**PBANKA_1008800 – glucose-6-phosphate isomerase, putative in Plasmodium berghei**

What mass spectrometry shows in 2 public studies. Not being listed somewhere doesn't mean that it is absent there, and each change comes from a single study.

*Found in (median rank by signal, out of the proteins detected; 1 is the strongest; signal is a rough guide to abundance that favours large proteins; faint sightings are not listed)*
- zygotes	#86 of 1200 (1 study)
- salivary gland (Anopheles gambiae with Plasmodium berghei)	#1900 of 3000 (1 study)

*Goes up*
- Plasmodium berghei infection vs uninfected [salivary glands of adult female Anopheles gambiae mosquitoes]: quantified only in P. berghei infected (n=3)